Title: Serum anionic metabolites of female BALB/c mice fed an inulin-supplemented versus a fiber-free diet

Specific-pathogen-free female BALB/c mice were fed either a fiber-free diet or a diet supplemented with inulin for 40 days. Inulin is a soluble fructose polymer that mammals cannot digest but that many gut bacteria ferment. Serum anions were compared by capillary electrophoresis–mass spectrometry in negative ion mode.

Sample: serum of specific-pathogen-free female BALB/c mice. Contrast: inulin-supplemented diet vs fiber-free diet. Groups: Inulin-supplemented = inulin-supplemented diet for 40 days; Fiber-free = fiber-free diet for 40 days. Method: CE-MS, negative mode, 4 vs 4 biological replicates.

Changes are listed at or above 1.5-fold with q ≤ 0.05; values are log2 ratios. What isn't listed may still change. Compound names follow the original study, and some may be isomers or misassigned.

Of 61 compounds compared, 1 was higher and none lower in “Inulin-supplemented” than in “Fiber-free”.

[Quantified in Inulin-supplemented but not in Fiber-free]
name	replicates detected
Cholic acid	4/4

Cholic acid, a primary bile acid made by the liver and recycled through the gut, is detected only on the inulin diet. Gut bacteria modify bile acids, so a fermentable fiber that shifts the microbiota could plausibly change their circulating levels.